## Urine of Clostridium sporogenes-colonized mice: MCAD-/- versus MCAD+/+

Mice lacking medium-chain acyl-CoA dehydrogenase (MCAD), and wild-type controls, were mono-colonized with Clostridium sporogenes, and their urine was collected a week later. MCAD carries out the first dehydrogenation step of β-oxidation for medium-chain acyl-CoAs. When it is missing, these acyl groups are diverted into glycine conjugates that are excreted in urine.

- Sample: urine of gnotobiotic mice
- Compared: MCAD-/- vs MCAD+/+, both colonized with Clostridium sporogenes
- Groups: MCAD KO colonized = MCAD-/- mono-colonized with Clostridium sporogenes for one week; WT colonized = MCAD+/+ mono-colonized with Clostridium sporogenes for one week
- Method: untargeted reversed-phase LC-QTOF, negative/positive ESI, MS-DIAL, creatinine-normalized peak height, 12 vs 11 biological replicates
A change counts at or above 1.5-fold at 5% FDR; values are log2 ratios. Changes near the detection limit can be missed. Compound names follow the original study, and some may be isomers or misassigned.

Of 136 compounds tested, 3 were higher and none lower in “MCAD KO colonized” than in “WT colonized”.

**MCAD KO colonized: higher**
Compound	Log2 ratio
Isocaproylglycine	+3.6
N-(3-Phenylpropionyl)glycine	+3.6
Capryloylglycine	+3.5

All three metabolites raised in knockout mice are acylglycines. Capryloylglycine (octanoylglycine) is a clinical marker of MCAD deficiency. Phenylpropionylglycine derives from the bacterial product phenylpropionic acid, which MCAD would otherwise chain-shorten. Bacterial isocaproic acid probably contributes to isocaproylglycine, but a host source also exists.